TG 20:3_36:0

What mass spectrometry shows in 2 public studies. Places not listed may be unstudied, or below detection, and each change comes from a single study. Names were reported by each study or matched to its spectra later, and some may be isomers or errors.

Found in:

- liver (Mus musculus)	1 study
- brain (Mus musculus)	1 study

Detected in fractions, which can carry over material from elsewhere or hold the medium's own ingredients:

- SH-SY5Y cells, endolysosomes (Homo sapiens)	1 study